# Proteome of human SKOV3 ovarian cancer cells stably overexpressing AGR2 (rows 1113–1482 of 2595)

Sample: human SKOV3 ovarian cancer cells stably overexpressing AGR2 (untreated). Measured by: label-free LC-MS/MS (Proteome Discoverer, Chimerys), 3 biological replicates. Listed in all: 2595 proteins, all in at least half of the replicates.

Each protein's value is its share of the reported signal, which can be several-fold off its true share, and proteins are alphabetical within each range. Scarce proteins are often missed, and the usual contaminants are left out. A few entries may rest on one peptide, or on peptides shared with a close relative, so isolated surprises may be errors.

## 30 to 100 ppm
ABCD3 (ATP-binding cassette sub-family D member 3); ABHD14B (Putative protein-lysine deacylase ABHD14B); ACO1 (Cytoplasmic aconitate hydratase); ACTR1A (Alpha-centractin); ADD1 (Alpha-adducin); ADPRS (ADP-ribosylhydrolase ARH3); AK1 (Adenylate kinase isoenzyme 1); AKR1C2 (Aldo-keto reductase family 1 member C2); ALDH3A2 (Aldehyde dehydrogenase family 3 member A2).
ALYREF (THO complex subunit 4); ANLN (Anillin); AP1G1 (AP-1 complex subunit gamma-1); AP2M1 (AP-2 complex subunit mu); AP3B1 (AP-3 complex subunit beta-1); AP3S1 (AP-3 complex subunit sigma-1); APMAP (Adipocyte plasma membrane-associated protein); ARF5 (ADP-ribosylation factor 5); ARF6 (ADP-ribosylation factor 6).
ARFGAP2 (ADP-ribosylation factor GTPase-activating protein 2); ARPC1A (Actin-related protein 2/3 complex subunit 1A); ARPP19 (cAMP-regulated phosphoprotein 19); ASAH1 (Acid ceramidase); ASS1 (Argininosuccinate synthase); ATOX1 (Copper transport protein ATOX1); ATXN10 (Ataxin-10); AXL (Tyrosine-protein kinase receptor UFO); BAG2 (BAG family molecular chaperone regulator 2).
BCCIP (BRCA2 and CDKN1A-interacting protein); BCLAF1 (Bcl-2-associated transcription factor 1); BICD2 (Protein bicaudal D homolog 2); BPNT2 (Golgi-resident adenosine 3',5'-bisphosphate 3'-phosphatase); BRK1 (Protein BRICK1); C4A (Complement C4-A); CAMK2D (Calcium/calmodulin-dependent protein kinase type II subunit delta); CAPZA2 (F-actin-capping protein subunit alpha-2); CARM1 (Histone-arginine methyltransferase CARM1).
CASP3 (Caspase-3); CAVIN2 (Caveolae-associated protein 2); CBX5 (Chromobox protein homolog 5); CCDC47 (PAT complex subunit CCDC47); CCDC50 (Coiled-coil domain-containing protein 50); CD59 (CD59 glycoprotein); CD70 (CD70 antigen); CD99 (CD99 antigen); CDC42BPB (Serine/threonine-protein kinase MRCK beta).
CDK9 (Cyclin-dependent kinase 9); CDKN2AIP (CDKN2A-interacting protein); CETN2 (Centrin-2); CHD4 (Chromodomain-helicase-DNA-binding protein 4); CHMP2A (Charged multivesicular body protein 2a); CHMP4A (Charged multivesicular body protein 4a); CIRBP (Cold-inducible RNA-binding protein); CLINT1 (Clathrin interactor 1); CLIP1 (CAP-Gly domain-containing linker protein 1).
CLPX (ATP-dependent clpX-like chaperone, mitochondrial); CLTB (Clathrin light chain B); CMBL (Carboxymethylenebutenolidase homolog); CNPY2 (Protein canopy homolog 2); COLGALT1 (Procollagen galactosyltransferase 1); COPE (Coatomer subunit epsilon); COPS5 (COP9 signalosome complex subunit 5); COPZ1 (Coatomer subunit zeta-1); COX5A (Cytochrome c oxidase subunit 5A, mitochondrial).
CPPED1 (Serine/threonine-protein phosphatase CPPED1); CRK (Adapter molecule crk); CRYZ (Quinone oxidoreductase); CSNK2A1 (Casein kinase II subunit alpha); CSRP2 (Cysteine and glycine-rich protein 2); CSTF2 (Cleavage stimulation factor subunit 2); CTBP1 (C-terminal-binding protein 1); CTNNB1 (Catenin beta-1); CTSA (Lysosomal protective protein).
CTSC (Dipeptidyl peptidase 1); CTSL (Procathepsin L); CUL3 (Cullin-3); CYB5B (Cytochrome b5 type B); CYFIP1 (Cytoplasmic FMR1-interacting protein 1); CZIB (CXXC motif containing zinc binding protein); DAZAP1 (DAZ-associated protein 1); DBNL (Drebrin-like protein); DCDC2 (Doublecortin domain-containing protein 2).
DCK (Deoxycytidine kinase); DCTN3 (Dynactin subunit 3); DCTPP1 (dCTP pyrophosphatase 1); DCUN1D1 (DCN1-like protein 1); DCUN1D5 (DCN1-like protein 5); DDX39A (ATP-dependent RNA helicase DDX39A); DHCR24 (Delta(24)-sterol reductase); DHX30 (ATP-dependent RNA helicase DHX30); DIAPH1 (Protein diaphanous homolog 1).
DNPEP (Aspartyl aminopeptidase); DPM3 (Dolichol-phosphate mannosyltransferase subunit 3); DPP9 (Dipeptidyl peptidase 9); DR1 (Protein Dr1); DRG1 (Developmentally-regulated GTP-binding protein 1); DTD1 (D-aminoacyl-tRNA deacylase 1); DYNC1LI1 (Cytoplasmic dynein 1 light intermediate chain 1); DYNLT1 (Dynein light chain Tctex-type 1); ECHDC1 (Ethylmalonyl-CoA decarboxylase).
EEF1A2 (Elongation factor 1-alpha 2); EEF1E1 (Eukaryotic translation elongation factor 1 epsilon-1); EIF2AK2 (Interferon-induced, double-stranded RNA-activated protein kinase); EIF2B1 (Translation initiation factor eIF2B subunit alpha); EIF4A2 (Eukaryotic initiation factor 4A-II); EMD (Emerin); ENY2 (Transcription and mRNA export factor ENY2); EPHA2 (Ephrin type-A receptor 2); EPS15 (Epidermal growth factor receptor substrate 15).
ERGIC3 (Endoplasmic reticulum-Golgi intermediate compartment protein 3); ERLIN2 (Erlin-2); ETHE1 (Persulfide dioxygenase ETHE1, mitochondrial); EXOSC4 (Exosome complex component RRP41); FAF1 (FAS-associated factor 1); FAH (Fumarylacetoacetase); FAHD1 (Oxaloacetate tautomerase FAHD1, mitochondrial); FAM136A (Protein FAM136A); FAM162A (Protein FAM162A).
FAM50A (Protein FAM50A); FAM98B (Protein FAM98B); FECH (Ferrochelatase, mitochondrial); FN1 (Fibronectin); FNBP1 (Formin-binding protein 1); FSTL1 (Follistatin-related protein 1); FUBP3 (Far upstream element-binding protein 3); GALK1 (Galactokinase); GALNT2 (Polypeptide N-acetylgalactosaminyltransferase 2).
GATD3 (Glutamine amidotransferase-like class 1 domain-containing protein 3, mitochondrial); GFUS (GDP-L-fucose synthase); GGH (Gamma-glutamyl hydrolase); GIGYF2 (GRB10-interacting GYF protein 2); GMPPA (Mannose-1-phosphate guanylyltransferase regulatory subunit alpha); GNAI3 (Guanine nucleotide-binding protein G(i) subunit alpha-3); GNAS (Guanine nucleotide-binding protein G(s) subunit alpha isoforms XLas); GNB4 (Guanine nucleotide-binding protein subunit beta-4); GNS (N-acetylglucosamine-6-sulfatase).
GPS1 (COP9 signalosome complex subunit 1); GPX1 (Glutathione peroxidase 1); GPX8 (Probable glutathione peroxidase 8); GRN (Progranulin); GSS (Glutathione synthetase); GTF2F1 (General transcription factor IIF subunit 1); H1-10 (Histone H1.10); HAT1 (Histone acetyltransferase type B catalytic subunit); HCCS (Holocytochrome c-type synthase).
HEBP1 (Heme-binding protein 1); HEBP2 (Heme-binding protein 2); HERC4 (Probable E3 ubiquitin-protein ligase HERC4); HEXIM1 (Protein HEXIM1); HIBADH (3-hydroxyisobutyrate dehydrogenase, mitochondrial); HIBCH (3-hydroxyisobutyryl-CoA hydrolase, mitochondrial); HINT2 (Adenosine 5'-monophosphoramidase HINT2); HMGA1 (High mobility group protein HMG-I/HMG-Y); HNRNPA0 (Heterogeneous nuclear ribonucleoprotein A0).
HNRNPC (Heterogeneous nuclear ribonucleoproteins C1/C2); HNRNPR (Heterogeneous nuclear ribonucleoprotein R); HSPBP1 (Hsp70-binding protein 1); HYPK (Huntingtin-interacting protein K); IARS2 (Isoleucine--tRNA ligase, mitochondrial); IKBIP (Inhibitor of nuclear factor kappa-B kinase-interacting protein); IL18 (Interleukin-18); ILF2 (Interleukin enhancer-binding factor 2); ILKAP (Integrin-linked kinase-associated serine/threonine phosphatase 2C).
IMPA1 (Inositol monophosphatase 1); IMUP (Immortalization up-regulated protein); INF2 (Inverted formin-2); IPO4 (Importin-4); IRF3 (Interferon regulatory factor 3); ITPA (Inosine triphosphate pyrophosphatase); KPNA4 (Importin subunit alpha-3); LARP1 (La-related protein 1); LARS1 (Leucine--tRNA ligase, cytoplasmic).
LIN7C (Protein lin-7 homolog C); LMAN2 (Vesicular integral-membrane protein VIP36); LMF2 (Lipase maturation factor 2); LRRC47 (Leucine-rich repeat-containing protein 47); LSM3 (U6 snRNA-associated Sm-like protein LSm3); LSM4 (U6 snRNA-associated Sm-like protein LSm4); LSM6 (U6 snRNA-associated Sm-like protein LSm6); LSM7 (U6 snRNA-associated Sm-like protein LSm7); LUC7L (Putative RNA-binding protein Luc7-like 1).
LUC7L3 (Luc7-like protein 3); MACF1 (Microtubule-actin cross-linking factor 1, isoforms 1/2/3/4/5); MAGOHB (Protein mago nashi homolog 2); MAP1LC3B2 (Microtubule-associated protein 1 light chain 3 beta 2); MAP2K1 (Dual specificity mitogen-activated protein kinase kinase 1); MAPK3 (Mitogen-activated protein kinase 3); MAVS (Mitochondrial antiviral-signaling protein); MBNL1 (Muscleblind-like protein 1); MCRIP1 (Mapk-regulated corepressor-interacting protein 1).
ME2 (NAD-dependent malic enzyme, mitochondrial); METAP1 (Methionine aminopeptidase 1); MIEN1 (Migration and invasion enhancer 1); MIX23 (Protein MIX23); MLEC (Malectin); MRPL9 (Large ribosomal subunit protein bL9m); MRTO4 (mRNA turnover protein 4 homolog); MSH6 (DNA mismatch repair protein Msh6); MTA2 (Metastasis-associated protein MTA2).
MTAP (S-methyl-5'-thioadenosine phosphorylase); MTHFD1L (Monofunctional C1-tetrahydrofolate synthase, mitochondrial); MYCBP (c-Myc-binding protein); MYG1 (MYG1 exonuclease); MYO1C (Unconventional myosin-Ic); NAE1 (NEDD8-activating enzyme E1 regulatory subunit); NCBP1 (Nuclear cap-binding protein subunit 1); NCBP2 (Nuclear cap-binding protein subunit 2); NDRG3 (Protein NDRG3).
NELFB (Negative elongation factor B); NLN (Neurolysin, mitochondrial); NR2C2AP (Nuclear receptor 2C2-associated protein); NRDC (Nardilysin); NUCB2 (Nucleobindin-2); NUDCD1 (NudC domain-containing protein 1); NUDCD2 (NudC domain-containing protein 2); NUP37 (Nucleoporin Nup37); NUP50 (Nuclear pore complex protein Nup50).
OGT (UDP-N-acetylglucosamine--peptide N-acetylglucosaminyltransferase 110 kDa subunit); OSBP (Oxysterol-binding protein 1); OXCT1 (Succinyl-CoA:3-ketoacid coenzyme A transferase 1, mitochondrial); OXSR1 (Serine/threonine-protein kinase OSR1); PAFAH1B1 (Platelet-activating factor acetylhydrolase IB subunit beta); PAFAH1B2 (Platelet-activating factor acetylhydrolase IB subunit alpha2); PAIP1 (Polyadenylate-binding protein-interacting protein 1); PAIP2 (Polyadenylate-binding protein-interacting protein 2); PATL1 (Protein PAT1 homolog 1).
PCYOX1 (Prenylcysteine oxidase 1); PDAP1 (28 kDa heat- and acid-stable phosphoprotein); PDCD6 (Programmed cell death protein 6); PDXDC1 (Pyridoxal-dependent decarboxylase domain-containing protein 1); PDZK1 (Na(+)/H(+) exchange regulatory cofactor NHE-RF3); PEPD (Xaa-Pro dipeptidase); PGP (Glycerol-3-phosphate phosphatase); PHB2 (Prohibitin-2); PHF6 (PHD finger protein 6).
PICALM (Phosphatidylinositol-binding clathrin assembly protein); PIN1 (Peptidyl-prolyl cis-trans isomerase NIMA-interacting 1); PML (Protein PML); PMPCB (Mitochondrial-processing peptidase subunit beta); PODXL (Podocalyxin); PPCS (Phosphopantothenate--cysteine ligase); PPIF (Peptidyl-prolyl cis-trans isomerase F, mitochondrial); PPM1F (Protein phosphatase 1F); PPP1CB (Serine/threonine-protein phosphatase PP1-beta catalytic subunit).
PPP1CC (Serine/threonine-protein phosphatase PP1-gamma catalytic subunit); PPP1R7 (Protein phosphatase 1 regulatory subunit 7); PPP2CB (Serine/threonine-protein phosphatase 2A catalytic subunit beta isoform); PPP2R2A (Serine/threonine-protein phosphatase 2A 55 kDa regulatory subunit B alpha isoform); PPP2R5D (Serine/threonine-protein phosphatase 2A 56 kDa regulatory subunit delta isoform); PPP5C (Serine/threonine-protein phosphatase 5); PRKRA (Interferon-inducible double-stranded RNA-dependent protein kinase activator A); PRMT5 (Protein arginine N-methyltransferase 5); PRPF6 (Pre-mRNA-processing factor 6).
PRPS2 (Ribose-phosphate pyrophosphokinase 2); PSMD9 (26S proteasome non-ATPase regulatory subunit 9); PSMG1 (Proteasome assembly chaperone 1); PTGES2 (Prostaglandin E synthase 2); PTRHD1 (Putative peptidyl-tRNA hydrolase PTRHD1); PWP1 (Periodic tryptophan protein 1 homolog); PYM1 (Partner of Y14 and mago); RAB1B (Ras-related protein Rab-1B); RAB21 (Ras-related protein Rab-21).
RAB35 (Ras-related protein Rab-35); RAB8A (Ras-related protein Rab-8A); RAE1 (mRNA export factor RAE1); RBBP9 (Serine hydrolase RBBP9); RBM12 (RNA-binding protein 12); RBM17 (Splicing factor 45); RBM39 (RNA-binding protein 39); RBM4 (RNA-binding protein 4); RBPMS (RNA-binding protein with multiple splicing).
RBX1 (E3 ubiquitin-protein ligase RBX1); RCC1 (Regulator of chromosome condensation); RECQL (ATP-dependent DNA helicase Q1); RELA (Transcription factor p65); RFC5 (Replication factor C subunit 5); RHEB (GTP-binding protein Rheb); RHOG (Rho-related GTP-binding protein RhoG); RNPEP (Aminopeptidase B); RO60 (RNA-binding protein RO60).
ROCK2 (Rho-associated protein kinase 2); RPA2 (Replication protein A 32 kDa subunit); RPAP3 (RNA polymerase II-associated protein 3); RPE (Ribulose-phosphate 3-epimerase); RPL37A (Large ribosomal subunit protein eL43); RPLP1 (Large ribosomal subunit protein P1); RPN2 (Dolichyl-diphosphooligosaccharide--protein glycosyltransferase subunit 2); SAR1B (Small COPII coat GTPase SAR1B); SCARB2 (Lysosome membrane protein 2).
SCYL1 (N-terminal kinase-like protein); SDHB (Succinate dehydrogenase [ubiquinone] iron-sulfur subunit, mitochondrial); SEC16A (Protein transport protein Sec16A); SEC23IP (SEC23-interacting protein); SEC61A1 (Protein transport protein Sec61 subunit alpha isoform 1); SEC61B (Protein transport protein Sec61 subunit beta); SEPHS1 (Selenide, water dikinase 1); SERPINB6 (Serpin B6); SF3A2 (Splicing factor 3A subunit 2).
SF3B5 (Splicing factor 3B subunit 5); SF3B6 (Splicing factor 3B subunit 6); SH3BGRL (Adapter SH3BGRL); SLC1A5 (Neutral amino acid transporter B(0)); SLC25A24 (Mitochondrial adenyl nucleotide antiporter SLC25A24); SMAD4 (Mothers against decapentaplegic homolog 4); SMC1A (Structural maintenance of chromosomes protein 1A); SNRNP200 (U5 small nuclear ribonucleoprotein 200 kDa helicase); SNRPA1 (U2 small nuclear ribonucleoprotein A').
SNX2 (Sorting nexin-2); SNX5 (Sorting nexin-5); SPAG9 (C-Jun-amino-terminal kinase-interacting protein 4); SPCS2 (Signal peptidase complex subunit 2); SQOR (Sulfide:quinone oxidoreductase, mitochondrial); SRPRB (Signal recognition particle receptor subunit beta); SRSF11 (Serine/arginine-rich splicing factor 11); SRSF5 (Serine/arginine-rich splicing factor 5); SRSF7 (Serine/arginine-rich splicing factor 7).
SRSF9 (Serine/arginine-rich splicing factor 9); SSR1 (Translocon-associated protein subunit alpha); SSR4 (Translocon-associated protein subunit delta); STT3A (Dolichyl-diphosphooligosaccharide--protein glycosyltransferase subunit STT3A); SUCLG2 (Succinate--CoA ligase [GDP-forming] subunit beta, mitochondrial); SUGT1 (Protein SGT1 homolog); SUMO1 (Small ubiquitin-related modifier 1); SUMO3 (Small ubiquitin-related modifier 3); SYAP1 (Synapse-associated protein 1).
TACSTD2 (Tumor-associated calcium signal transducer 2); TECR (Very-long-chain enoyl-CoA reductase); TIMM44 (Mitochondrial import inner membrane translocase subunit TIM44); TIMM50 (Mitochondrial import inner membrane translocase subunit TIM50); TK1 (Thymidine kinase, cytosolic); TM9SF2 (Transmembrane 9 superfamily member 2); TMED2 (Transmembrane emp24 domain-containing protein 2); TMED9 (Transmembrane emp24 domain-containing protein 9); TMEM33 (Transmembrane protein 33).
TMEM43 (Transmembrane protein 43); TMX3 (Protein disulfide-isomerase TMX3); TNKS1BP1 (182 kDa tankyrase-1-binding protein); TOMM34 (Mitochondrial import receptor subunit TOM34); TOR1AIP1 (Torsin-1A-interacting protein 1); TPD52L1 (Tumor protein D53); TPP2 (Tripeptidyl-peptidase 2); TRA2B (Transformer-2 protein homolog beta); TRIP13 (Pachytene checkpoint protein 2 homolog).
TRMT10C (tRNA methyltransferase 10 homolog C); TSG101 (Tumor susceptibility gene 101 protein); TUBA1C (Tubulin alpha-1C chain); TUBB3 (Tubulin beta-3 chain); TUBG1 (Tubulin gamma-1 chain); TWF1 (Twinfilin-1); TWSG1 (Twisted gastrulation protein homolog 1); UBA3 (NEDD8-activating enzyme E1 catalytic subunit); UBE2C (Ubiquitin-conjugating enzyme E2 C).
UBE2M (NEDD8-conjugating enzyme Ubc12); UBE2R2 (Ubiquitin-conjugating enzyme E2 R2); UCHL5 (Ubiquitin carboxyl-terminal hydrolase isozyme L5); UGGT1 (UDP-glucose:glycoprotein glucosyltransferase 1); UNC45A (Protein unc-45 homolog A); UQCRC2 (Cytochrome b-c1 complex subunit 2, mitochondrial); USP15 (Ubiquitin carboxyl-terminal hydrolase 15); USP39 (Ubiquitin carboxyl-terminal hydrolase 39); USP9X (Ubiquitin carboxyl-terminal hydrolase 9X).
UTRN (Utrophin); VPS4B (Vacuolar protein sorting-associated protein 4B); VTA1 (Vacuolar protein sorting-associated protein VTA1 homolog); WDR77 (Methylosome protein WDR77); XPNPEP1 (Xaa-Pro aminopeptidase 1); XPOT (Exportin-T); YAP1 (Transcriptional coactivator YAP1); YY1 (Transcriptional repressor protein YY1); ZMPSTE24 (CAAX prenyl protease 1 homolog).
ZRANB2 (Zinc finger Ran-binding domain-containing protein 2).